Labeo rohita ROHU_018954, GST class-pi

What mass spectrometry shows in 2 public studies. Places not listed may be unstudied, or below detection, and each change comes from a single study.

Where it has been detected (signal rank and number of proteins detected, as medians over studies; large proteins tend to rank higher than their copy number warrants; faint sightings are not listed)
- intestine	rank 140 of 2000 (1 study)
- kidney (Labeo rohita with Edwardsiella tarda)	rank 190 of 660 (1 study)
- kidney	rank 290 of 820 (1 study)